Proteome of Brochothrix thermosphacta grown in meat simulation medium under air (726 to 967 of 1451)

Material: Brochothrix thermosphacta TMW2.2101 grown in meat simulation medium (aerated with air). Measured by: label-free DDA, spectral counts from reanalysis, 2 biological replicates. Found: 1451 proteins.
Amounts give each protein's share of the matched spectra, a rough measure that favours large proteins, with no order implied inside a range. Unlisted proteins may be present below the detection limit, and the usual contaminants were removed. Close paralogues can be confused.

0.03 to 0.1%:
ribonuclease H (A0A1D2LYM6); Transcriptional regulator CtsR (A0A291C1A4); Biotin carboxyl carrier protein of acetyl-CoA carboxylase (accB); 3-dehydroquinate dehydratase (aroD); Shikimate dehydrogenase (NADP(+)) (aroE); Amino acid ABC transporter ATP-binding protein (artR); Transcriptional regulator (arxR); ATP synthase gamma chain (atpG); Short chain dehydrogenase (BTBSAS_100004); Uncharacterized protein (BTBSAS_10002); PepSY domain-containing protein (BTBSAS_100026); Phosphotransacetylase (BTBSAS_100103); Ferredoxin--NADP reductase (BTBSAS_10012); Gamma-glutamyl-gamma-aminobutyrate hydrolase (BTBSAS_10167); Putative diacylglycerol kinase (BTBSAS_10183); DNA polymerase III subunit delta (BTBSAS_110020); Peptidoglycan-binding protein LysM (BTBSAS_110091); ATP-dependent DNA helicase RecQ (BTBSAS_110092); 5-bromo-4-chloroindolyl phosphate hydrolysis protein (BTBSAS_110110); Alkaline shock response membrane anchor protein AmaP (BTBSAS_120073); Mga helix-turn-helix domain-containing protein (BTBSAS_130061); Putative N-terminal domain scaffold protein Nfu/NifU (BTBSAS_140016); Putative transcriptional regulator (TetR/AcrR family) (BTBSAS_140046); Quinone oxidoreductase (BTBSAS_160049); Acetyltransferase (BTBSAS_190029); LysR family transcriptional regulator (BTBSAS_20167); Putative HTH transciptional regulator (BTBSAS_20170); Uncharacterized protein (BTBSAS_210002); DnaD domain protein (BTBSAS_210005); Putative iron-sulfur scaffold protein (BTBSAS_220035).
GTP cyclohydrolase 1 type 2 homolog (BTBSAS_230030); DUF2653 domain-containing protein (BTBSAS_40068); Peptide ABC transporter substrate-binding protein (BTBSAS_40076); Putative luciferase-like monooxygenase (BTBSAS_50125); Glyoxalase (BTBSAS_50137); Aldehyde dehydrogenase (BTBSAS_60093); histidine kinase (BTBSAS_70073); Pseudouridine synthase (BTBSAS_80008); Putative exopolyphosphatase, Ppx (BTBSAS_90033); Uncharacterized protein (BTBSAS_90058); RNA pseudouridylate synthase (BTBSAS_90089); LysR family transcriptional regulator (ccpC); Citrate synthase (citZ); DUF2087 domain-containing protein (CNY62_00395); NAD(P)-dependent oxidoreductase (CNY62_00400); N-acetyltransferase (CNY62_00750); CDP-glycerol--glycerophosphate glycerophosphotransferase (CNY62_01040); Peptidase M15 (CNY62_01110); Uncharacterized protein (CNY62_01320); N-acetylmuramoyl-L-alanine amidase (CNY62_01425); Sensor histidine kinase (CNY62_01610); DUF1385 domain-containing protein (CNY62_01685); Carbon-nitrogen family hydrolase (CNY62_01700); Pyridoxal phosphate-dependent aminotransferase (CNY62_01705); 3-hydroxy-3-methylglutaryl coenzyme A reductase (CNY62_01725); Sugar ABC transporter ATP-binding protein (CNY62_01870); DUF1189 domain-containing protein (CNY62_01920); DUF2197 domain-containing protein (CNY62_02300); Alpha/beta hydrolase (CNY62_02330); Glutamate--cysteine ligase (CNY62_02680).
Cellobiose phosphorylase (CNY62_02920); beta-glucosidase (CNY62_02925); Pseudouridine synthase (CNY62_03055); CYTH domain-containing protein (CNY62_03085); YtxH domain-containing protein (CNY62_03310); NAD(P)H-dependent oxidoreductase (CNY62_03460); Alcohol acetyltransferase (CNY62_03510); Oxidoreductase (CNY62_03560); Manganese ABC transporter ATP-binding protein (CNY62_04345); ROK family protein (CNY62_04645); Alpha/beta hydrolase (CNY62_04730); Antitermination protein BlgG (CNY62_04790); TetR/AcrR family transcriptional regulator (CNY62_04885); DUF1349 domain-containing protein (CNY62_05035); Uncharacterized protein (CNY62_05930); G5 domain-containing protein (CNY62_06125); ABC transporter ATP-binding protein (CNY62_06685); Threonylcarbamoyl-AMP synthase (CNY62_06860); NlpC/P60 domain-containing protein (CNY62_07085); Tetratricopeptide repeat protein (CNY62_07200); MarR family transcriptional regulator (CNY62_07660); Carboxylesterase (CNY62_07980); TetR/AcrR family transcriptional regulator (CNY62_08620); VOC family protein (CNY62_08895); Farnesyl diphosphate synthase (CNY62_09560); PhoH-like protein (CNY62_09665); Hydrolase (CNY62_09670); NUDIX hydrolase (CNY62_09705); cysteine desulfurase (CNY62_09945); Beta-lactamase-related domain-containing protein (CNY62_10170).
DUF1444 domain-containing protein (CNY62_10180); 5'-3' exonuclease (CNY62_10835); Histidinol-phosphatase (CNY62_10900); DUF2140 domain-containing protein (CNY62_10925); MBL fold metallo-hydrolase (CNY62_11615); Aldo/keto reductase (CNY62_11920); MerR family transcriptional regulator (CNY62_12175); Pantothenate kinase (coaA); Phosphopantetheine adenylyltransferase (coaD); Dephospho-CoA kinase (coaE); PF03932 family protein CutC (cutC); Dihydrofolate reductase (dfrA); phosphoenolpyruvate--glycerone phosphotransferase (dhaM); 1-deoxy-D-xylulose 5-phosphate reductoisomerase (dxr); 1-deoxy-D-xylulose-5-phosphate synthase (dxs); 3-oxoacyl-[acyl-carrier-protein] reductase (fabG); Cell division protein FtsX (ftsX); Transcriptional regulator for iron transport and metabolism (fur); Aspartyl/glutamyl-tRNA(Asn/Gln) amidotransferase subunit C (gatC); Glutamine ABC transporter (Glutamine-binding lipoprotein) (glnH); Amino acid ABC transporter ATP-binding protein (glnQ); ATP phosphoribosyltransferase regulatory subunit (hisZ); Inosose dehydratase (iolE); High-affinity heme uptake system protein IsdE (isdE); 4-diphosphocytidyl-2-C-methyl-D-erythritol kinase (ispE); Potassium uptake protein (ktrC); LemA family protein (lemA); LexA repressor (lexA); Multidrug-efflux transporter (mdr); Maltodextrin-binding protein (mdxE).
Adapter protein MecA (mecA); o-succinylbenzoate synthase (menC); Hydroquinone-specific extradiol dioxygenase (mhqA); tRNA dimethylallyltransferase (miaA); Manganese transport regulator (mntR); 5'-methylthioadenosine/S-adenosylhomocysteine nucleosidase (mtnN); Glutamate racemase (murI); N-acetylmuramic acid 6-phosphate etherase (murQ); Adenine DNA glycosylase (mutY); Glucosamine-6-phosphate deaminase (nagB); Carnitine transport ATP-binding protein OpuCA (opuCA); Transcriptional regulator (Fur family) Peroxide operon regulator PerR (perR); Deglycase general stress protecting enzyme (pfpI); Prephenate dehydratase (pheA); phosphomevalonate kinase (PmvaK); Pyrroline-5-carboxylate reductase (proC); Serine/threonine phosphatase stp (prpC); Peptidyl-tRNA hydrolase (pth); Bifunctional purine biosynthesis protein PurH (purH); Dihydroorotase (pyrC); Bifunctional protein PyrR (pyrR); Ribosome-binding factor A (rbfA); DNA repair protein RecO (recO); GTP diphosphokinase (relP); RNA methyltransferase (rlmBB); Ribonuclease HII (rnhB); Ribonuclease M5 (rnmV); Master regulator for biofilm formation via regulation of RNase Y (rnyA); Small ribosomal subunit protein bS18 (rpsR); Anti-sigma factor antagonist (rsbV).
Ribosomal RNA small subunit methyltransferase A (rsmA); Putative pre-16S rRNA nuclease (rsmF); Ribosomal RNA small subunit methyltransferase H (rsmH); Ribosomal RNA small subunit methyltransferase I (rsmI); Holliday junction branch migration complex subunit RuvA (ruvA); Nuclease SbcCD subunit D (sbcD); Segregation and condensation protein A (scpA); Cell division protein SepF (sepF); Regulatory protein Spx (Redox-active center Transcription regulation) (spxA); Amino acid ABC transporter substrate-binding protein (tcyK); L-cystine uptake protein TcyP (tcyP); Thymidine kinase (tdk); tRNA(Ile)-lysidine synthase (tilS); Tryptophan synthase beta chain (trpB); tRNA(NNU) t(6)A37 threonylcarbamoyladenosine modification protease involved in TsaD function (tsaB); tRNA threonylcarbamoyladenosine biosynthesis protein TsaE (tsaE); Transcriptional regulatory protein WalR (walR); Component of the preprotein translocase (yajC); Putative membrane protein involved in copper intake (ycnI); Flavodoxin (ykuP); PTS glucose transporter subunit IIA (ypqE); MBL fold metallo-hydrolase (yqgX); Putative sulfur transferase (yqhL); Putative translation regulator (yvyE); ABC transporter (ATP-binding protein) efflux of cationic peptides bacitracin ABC efflux transporter (yxdL); GntR family transcriptional regulator (yydK).

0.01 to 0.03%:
Ornithine carbamoyltransferase (argF); Bifunctional ligase/repressor BirA (birA); MFS transporter (BTBSAS_140047); DUF948 domain-containing protein (BTBSAS_200006); Putative ABC transporter, ATP-binding protein (BTBSAS_20161); DUF1798 domain-containing protein (BTBSAS_210021); Putative RNA degradation protein putative phosphorylase or nucleotidyl transferase (BTBSAS_220002); DUF402 family protein (BTBSAS_260002); Cof-type HAD-IIB family hydrolase (BTBSAS_40132); Putative zinc ribbon domain-containing protein (BTBSAS_50074); Putative HTH-type transcriptional regulator, MarR family (BTBSAS_50124); MmcQ/YjbR family DNA-binding protein (BTBSAS_50136); Putative hydrolase (BTBSAS_80102); LysR family transcriptional regulator (BTBSAS_80106); Diadenylate cyclase (cdaA); Cytidine deaminase (cdd); Sialate O-acetylesterase (CNY62_00495); DoxX family protein (CNY62_01515); YceG-like family protein (CNY62_01910).
Inositol monophosphatase (CNY62_02310); N-acetyltransferase (CNY62_03565); Cof-type HAD-IIB family hydrolase (CNY62_03875); DUF1722 domain-containing protein (CNY62_05120); Metal ABC transporter ATP-binding protein (CNY62_08075); Lipoprotein (CNY62_08220); Serine/threonine protein phosphatase (CNY62_08345); Bifunctional oligoribonuclease/PAP phosphatase NrnA (CNY62_08760); DNA-binding response regulator (CNY62_09305); Anti-sigma B factor RsbW (CNY62_09385); Transcriptional regulator (CNY62_10265); DNA-binding response regulator (CNY62_10990); Lipoprotein (CNY62_11720); DNA-binding response regulator (CNY62_12225); Serine acetyltransferase (cysE); 4-hydroxy-tetrahydrodipicolinate reductase (dapB); Two-component response regulator (DegU) (degU); Energizing coupling factor of ABC influx transporter (ATP-binding protein) (ecfA); Malonyl CoA-acyl carrier protein transacylase (fabD).
ABC transporter ATP-binding protein (fhuC); Glycine cleavage system H protein (gcvH); Dihydroxy-acid dehydratase (ilvD); S-ribosylhomocysteine lyase (luxS); Methionine aminopeptidase (map); Methionine ABC transporter (ATP-binding protein) (metN); Transcriptional regulator MraZ (mraZ); Peptide methionine sulfoxide reductase MsrB (msrB); Putative N-acetylmannosamine-6-phosphate 2-epimerase (nanE); glutaminase (pdxT); DNA-binding response regulator (phoP); 1-acyl-sn-glycerol-3-phosphate acyltransferase (plsC); ABC transporter ATP-binding protein (potA); phosphatidylserine decarboxylase (psd); Quinol oxidase subunit 1 (qoxB); (P)ppGpp synthetase (relQ); Ribosomal protein S18 alanine N-acetyltransferase (rimI); Ribonuclease P protein component (rnpA); Large ribosomal subunit protein bL33 (rpmG).
K-turn RNA binding protein (rulQ); L-serine dehydratase (sdaAA); Protein translocase subunit SecY (secY); SsrA-binding protein (smpB); Trehalose operon repressor (treR); Probable cell division protein WhiA (whiA); UPF0122 protein BTBSAS_80082 (ylxM); AI-2E family transporter (yubA); Putative pyrophosphohydrolase (yvdC).